== Lipid profile of freeze-dried softneck garlic cloves (Allium sativum), positive-ion reversed-phase LC-MS ==

Softneck garlic from a grocery store was peeled to its edible cloves, chopped, freeze-dried and ground, and the lipids were profiled by reversed-phase LC with quadrupole time-of-flight mass spectrometry in positive ion mode. Garlic cloves are underground storage organs with little photosynthetic tissue.

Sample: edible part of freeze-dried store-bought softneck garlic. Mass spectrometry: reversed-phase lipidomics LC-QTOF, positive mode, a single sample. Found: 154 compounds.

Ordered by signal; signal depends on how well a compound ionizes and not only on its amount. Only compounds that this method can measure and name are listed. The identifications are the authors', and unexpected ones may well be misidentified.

• PC 34:2
• TG 54:6
• PC 36:4
• TG 52:4
• PC 36:3
• TG 54:5
• PC 34:1
• PE 34:2
• TG 52:3
• TG 52:5
• PE 18:2_18:2
• DG 36:4
• DG 34:2
• PI 34:2
• PC 36:2
• TG 50:2
• LPC 18:2
• TG 18:1_18:2_20:2
• PC 35:2
• PE 16:0_18:1
• DG 36:3
• PC 38:6
• LPC 16:0
• TG 50:3
• TG 16:1_18:2_18:3
• TG 51:5
• TG 52:2
• TG 17:1_18:2_18:3
• TG 53:5
• PE 36:3
• TG 50:1
• TG 53:4
• TG 51:4
• PC 18:0_18:3
• PC 33:2
• TG 58:4
• TG 50:4
• PC 36:1
• PG 16:0_18:2
• TG 18:1_20:1_18:2
• PC 38:3
• DG 34:1
• PI 34:1
• PC 32:1
• LPC 18:1
• TG 54:8
• TG 51:3
• LPE 16:0
• TG 56:4
• PC 32:0
• LPE 18:2
• DG 18:0_18:0
• TG 24:0_18:1_18:3
• TG 23:0_18:2_18:2
• PE 36:4
• TG 58:3
• PC 32:2
• TG 53:3
• TG 20:0_18:1_18:3
• PC 33:1
• PI 36:2
• TG 17:2_18:2_18:3
• PE 36:2
• DG 34:3
• PC 35:1
• PC 35:3
• TG 51:2
• MGDG 16:0_18:2
• PC 38:2
• TG 21:0_18:2_18:2
• PS 40:2
• TG 50:5
• TG 15:0_18:3_18:3
• PC 35:4
• PI 36:4
• TG 59:3
• TG 52:1
• TG 24:0_18:1_18:2
• HexCer 18:1;O3/24:0;O
• PS 34:2
• PS 41:2
• TG 48:2
• TG 16:0_24:0_18:2
• PC 38:4
• TG 18:0_18:0_18:0
• PE 18:2_22:0
• TG 48:1
• PS 42:2
• PC 40:2
• TG 49:2
• MGDG 18:1_18:2
• PC 18:2_24:0
• PE 35:2
• PE 15:0_18:2
• TG 57:2
• DG 18:0_18:2
• TG 24:0
• PE 18:2_23:0
• LPC 18:0
• TG 52:0
• DG 16:0_18:0
• HexCer 18:1;O3/23:0;O
• TG 25:0_18:2_18:2
• TG 20:0_22:0_18:2
• PI 36:3
• PC O-44:2
• TG 23:0_18:1_18:1
• DG 18:2_22:0
• TG 17:0_18:3_18:3
• PE 14:0_18:2
• TG 49:1
• PC 34:0
• HexCer 18:1;O3/25:0;O
• TG 16:0_22:0_18:1
• MGDG 18:1_18:1
• CAR 14:2
• PC O-37:1
• LPC 16:1
• TG 16:0_24:0_18:1
• PI 34:3
• TG 53:2
• TG 25:0_18:1_18:2
• TG 19:1_18:2_18:2
• LPC 20:5
• PE 36:1
• PC 31:0
• LPC 20:4
• PC 30:0
• TG 55:3
• Cer 18:0;O3/24:0
• Cer 18:2;O2/16:1
• PC 39:2
• TG 28:0
• DG 18:2_20:1
• TG 55:2
• LPC 20:1
• LPC 14:0
• TG 62:3
• TG 46:1
• LPC 15:0
• CAR 10:0
• TG 53:0
• PC 33:0
• CAR 10:1
• TG 49:3
• GlcCer 18:1;O2/24:1
• TG 55:1
• LPC 17:1
• CAR 14:1
• TG 44:1
• SM 38:1;O2
• CE 18:2
• TG 53:1
• PC O-34:3

Phosphatidylcholine 34:2 and linoleic-rich triacylglycerols such as TG 54:6 and 52:4 dominate. Chloroplast galactolipids are scarce, with monogalactosyldiacylglycerol at trace levels, consistent with a non-green storage tissue.